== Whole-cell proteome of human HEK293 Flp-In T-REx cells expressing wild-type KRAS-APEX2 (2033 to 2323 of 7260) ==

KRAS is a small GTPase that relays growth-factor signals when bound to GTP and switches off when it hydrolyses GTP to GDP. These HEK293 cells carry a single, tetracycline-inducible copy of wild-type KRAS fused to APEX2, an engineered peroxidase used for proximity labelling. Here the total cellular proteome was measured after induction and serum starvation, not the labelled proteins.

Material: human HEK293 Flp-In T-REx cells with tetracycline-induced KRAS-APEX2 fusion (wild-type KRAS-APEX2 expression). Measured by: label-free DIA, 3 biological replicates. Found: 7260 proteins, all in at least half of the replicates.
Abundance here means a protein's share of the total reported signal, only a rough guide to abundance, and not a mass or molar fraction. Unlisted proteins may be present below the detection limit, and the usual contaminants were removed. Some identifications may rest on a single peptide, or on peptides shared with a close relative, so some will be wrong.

2033. CCDC18; 61 ppm
2034. RPRD2; 61 ppm
2035. MRFAP1; 61 ppm
2036. RPRD1B; 61 ppm
2037. LYPLA2; 61 ppm
2038. DNPEP; 61 ppm
2039. RDH11; 61 ppm
2040. HMOX2; 61 ppm
2041. NDUFB6; 60 ppm
2042. PLD3; 60 ppm
2043. MRPS35; 60 ppm
2044. CCDC43; 60 ppm
2045. RCL1; 60 ppm
2046. TMEM230; 60 ppm
2047. AP3D1; 60 ppm
2048. CHMP1B; 60 ppm
2049. NOSIP; 60 ppm
2050. EXOSC8; 60 ppm
2051. CTNND1; 60 ppm
2052. SLC7A5; 60 ppm
2053. UBFD1; 60 ppm
2054. CLPP; 60 ppm
2055. NUP43; 60 ppm
2056. YTHDF3/YTHDF1; 60 ppm
2057. HIRIP3; 60 ppm
2058. ALDH6A1; 60 ppm
2059. MRRF; 60 ppm
2060. UCK2/UCK1; 60 ppm
2061. NME4; 60 ppm
2062. GAPVD1; 60 ppm
2063. NUBPL; 59 ppm
2064. PDCD11; 59 ppm
2065. CYP51A1; 59 ppm
2066. CARS1; 59 ppm
2067. UBE2C; 59 ppm
2068. NDUFA11; 59 ppm
2069. PPP6C; 59 ppm
2070. EHD4/EHD3; 59 ppm
2071. DDX56; 59 ppm
2072. SETD2; 59 ppm
2073. TRMT112; 59 ppm
2074. SLC30A7; 59 ppm
2075. CNIH4; 59 ppm
2076. SCO2; 59 ppm
2077. LSR; 59 ppm
2078. CLPB; 59 ppm
2079. CEBPZ; 59 ppm
2080. HIBCH; 59 ppm
2081. ANXA1; 59 ppm
2082. ARMT1; 59 ppm
2083. RPRD1A; 59 ppm
2084. GFM1; 59 ppm
2085. RELCH; 59 ppm
2086. COX7B; 59 ppm
2087. GPHN; 59 ppm
2088. PREB; 59 ppm
2089. PSME3IP1; 59 ppm
2090. DPCD; 59 ppm
2091. HINT2; 59 ppm
2092. MAN2B1; 59 ppm
2093. MCCC2; 58 ppm
2094. EIF2B5; 58 ppm
2095. NUDT12; 58 ppm
2096. QTRT1; 58 ppm
2097. RAB9A/RAB9B; 58 ppm
2098. TOP2B; 58 ppm
2099. NOL9; 58 ppm
2100. ACOT9; 58 ppm
2101. GMDS; 58 ppm
2102. CORO1B; 58 ppm
2103. HLA-C; 58 ppm
2104. EIF2AK2; 58 ppm
2105. ATP6AP1; 58 ppm
2106. GTPBP1; 58 ppm
2107. NCAPG; 58 ppm
2108. PRRC2A; 58 ppm
2109. MRPL58; 58 ppm
2110. CBR3; 58 ppm
2111. CDK11B/CDK11A; 58 ppm
2112. BROX; 58 ppm
2113. SPR; 58 ppm
2114. MIEN1; 58 ppm
2115. TCAF1; 58 ppm
2116. NTMT1; 58 ppm
2117. KIF11; 58 ppm
2118. RBX1; 58 ppm
2119. MOV10; 58 ppm
2120. SLFN11; 58 ppm
2121. CDC42EP1; 57 ppm
2122. SLC10A4; 57 ppm
2123. SPEN; 57 ppm
2124. PPT1; 57 ppm
2125. THG1L; 57 ppm
2126. MRPL3; 57 ppm
2127. PPP2R5D; 57 ppm
2128. NDUFAF3; 57 ppm
2129. HBS1L; 57 ppm
2130. UBE2O; 57 ppm
2131. MAPK14; 57 ppm
2132. SART1; 57 ppm
2133. RPL37; 57 ppm
2134. SPECC1L; 57 ppm
2135. LCP1; 57 ppm
2136. POLR2D; 57 ppm
2137. EIF4G3; 57 ppm
2138. STAG2/STAG1; 57 ppm
2139. APOO; 57 ppm
2140. NOP53; 57 ppm
2141. GINS2; 56 ppm
2142. ACBD3; 56 ppm
2143. MORC3; 56 ppm
2144. XAB2; 56 ppm
2145. CTNNB1; 56 ppm
2146. FDX1; 56 ppm
2147. MBNL2/MBNL1; 56 ppm
2148. PPP4R2; 56 ppm
2149. CRTAP; 56 ppm
2150. PPP1R7; 56 ppm
2151. PAPOLA/PAPOLG; 56 ppm
2152. MYO1G/MYO1D; 56 ppm
2153. FKBP2; 56 ppm
2154. OSBP; 56 ppm
2155. DYNC1LI2; 56 ppm
2156. PITRM1; 56 ppm
2157. NOL10; 56 ppm
2158. EIF2B2; 56 ppm
2159. ALDH3A2; 56 ppm
2160. XPR1; 56 ppm
2161. AURKAIP1; 56 ppm
2162. MEAF6; 56 ppm
2163. OGDH; 56 ppm
2164. INA; 56 ppm
2165. UQCC1; 56 ppm
2166. NUP133; 56 ppm
2167. RTL8C/RTL8B/RTL8A; 55 ppm
2168. WDR70; 55 ppm
2169. MRPS18A; 55 ppm
2170. TST; 55 ppm
2171. ZNRD2; 55 ppm
2172. CDK5; 55 ppm
2173. TNPO2; 55 ppm
2174. GSTP1; 55 ppm
2175. PRIM2; 55 ppm
2176. TERF2; 55 ppm
2177. NOC3L; 55 ppm
2178. PCYOX1; 55 ppm
2179. MRTFB; 55 ppm
2180. POLR1G; 55 ppm
2181. CMTR1; 55 ppm
2182. RHOT2; 55 ppm
2183. WNK1; 55 ppm
2184. CUL3; 55 ppm
2185. MAP2K3; 55 ppm
2186. CD9; 55 ppm
2187. PRKAR2B; 55 ppm
2188. CD59; 55 ppm
2189. GGH; 55 ppm
2190. MRPL4; 55 ppm
2191. AARS2; 55 ppm
2192. SUGP2; 55 ppm
2193. C8orf33; 55 ppm
2194. PAPSS1; 55 ppm
2195. PMVK; 55 ppm
2196. NT5DC1; 55 ppm
2197. ATP2B1/ATP2B4; 55 ppm
2198. NPC2; 54 ppm
2199. HEBP1; 54 ppm
2200. SCRIB; 54 ppm
2201. RTCA; 54 ppm
2202. ALKBH5; 54 ppm
2203. TRMT1; 54 ppm
2204. CMC2; 54 ppm
2205. PHF8/KDM2A; 54 ppm
2206. EXOSC9; 54 ppm
2207. NUP88; 54 ppm
2208. JUP; 54 ppm
2209. TMEM14C; 54 ppm
2210. NDUFS6; 54 ppm
2211. RNF123; 54 ppm
2212. MAPRE2; 54 ppm
2213. ACADVL; 54 ppm
2214. UTP15; 54 ppm
2215. MRPL19; 54 ppm
2216. FERMT2/FERMT1; 54 ppm
2217. PTBP3; 54 ppm
2218. ENOPH1; 54 ppm
2219. LNPK; 54 ppm
2220. NXF1; 54 ppm
2221. PDXDC1; 53 ppm
2222. FBXO22; 53 ppm
2223. HMGA2; 53 ppm
2224. TTC4; 53 ppm
2225. EIF2B3; 53 ppm
2226. IPO11; 53 ppm
2227. ATOX1; 53 ppm
2228. DIAPH2; 53 ppm
2229. SP1; 53 ppm
2230. KDM1A; 53 ppm
2231. SHMT1; 53 ppm
2232. MRPL53; 53 ppm
2233. PPP1R12A; 53 ppm
2234. PKN2; 53 ppm
2235. DHPS; 53 ppm
2236. IMPA1; 53 ppm
2237. PRP4K; 53 ppm
2238. PHAX; 53 ppm
2239. RRAS2; 53 ppm
2240. CDC34/UBE2R2; 53 ppm
2241. MICOS10; 52 ppm
2242. WASF2; 52 ppm
2243. COX15; 52 ppm
2244. DDX24; 52 ppm
2245. CD2AP; 52 ppm
2246. TBRG4; 52 ppm
2247. RNF114; 52 ppm
2248. SNAP29; 52 ppm
2249. GORASP2; 52 ppm
2250. SMCHD1; 52 ppm
2251. SIRT2; 52 ppm
2252. TOM1; 52 ppm
2253. KDM5C; 52 ppm
2254. TBC1D15; 52 ppm
2255. CWC15; 52 ppm
2256. NPC1; 52 ppm
2257. SPART; 52 ppm
2258. RNASEH2C; 52 ppm
2259. PDCL3; 52 ppm
2260. BUD23; 52 ppm
2261. NUDCD3; 52 ppm
2262. ARPC1B; 52 ppm
2263. NIT1; 52 ppm
2264. NUDT1; 52 ppm
2265. WDR75; 52 ppm
2266. BCKDHA; 52 ppm
2267. VKORC1; 52 ppm
2268. NUDCD1; 52 ppm
2269. UBE2G2; 52 ppm
2270. NUP98; 52 ppm
2271. CUL4A; 51 ppm
2272. ZNF598; 51 ppm
2273. PRKCA; 51 ppm
2274. ANXA4; 51 ppm
2275. MRPL10; 51 ppm
2276. GEMIN6; 51 ppm
2277. ACACA; 51 ppm
2278. HOOK1; 51 ppm
2279. SCRN1; 51 ppm
2280. TMEM30B/TMEM30A; 51 ppm
2281. CMAS; 51 ppm
2282. SUN2; 51 ppm
2283. PKP2; 51 ppm
2284. SYMPK; 51 ppm
2285. LSS; 51 ppm
2286. MRPS23; 51 ppm
2287. MAP4K4/MINK1/TNIK; 51 ppm
2288. MAP7; 51 ppm
2289. DHRS7; 51 ppm
2290. CHAF1A; 51 ppm
2291. HLA-G; 51 ppm
2292. SNAP23; 51 ppm
2293. RPP30; 51 ppm
2294. HGS; 51 ppm
2295. TIMM23/TIMM23B; 51 ppm
2296. NUBP2; 51 ppm
2297. IGBP1; 51 ppm
2298. HELLS; 51 ppm
2299. TRAPPC5; 51 ppm
2300. EIF2A; 51 ppm
2301. GSPT2; 51 ppm
2302. TERF2IP; 51 ppm
2303. ALDH4A1; 51 ppm
2304. KRI1; 51 ppm
2305. POLR1D; 51 ppm
2306. ABCB7; 50 ppm
2307. NDUFAF4; 50 ppm
2308. COA7; 50 ppm
2309. LYPLAL1; 50 ppm
2310. ZNF638; 50 ppm
2311. LYRM4; 50 ppm
2312. TMED5; 50 ppm
2313. TSR2; 50 ppm
2314. PAWR; 50 ppm
2315. CPSF2; 50 ppm
2316. EEA1; 50 ppm
2317. PPP6R1; 50 ppm
2318. CYBA; 50 ppm
2319. SEC16A; 50 ppm
2320. GTF3C5; 50 ppm
2321. MAVS; 50 ppm
2322. MAGT1; 50 ppm
2323. SPCS2; 50 ppm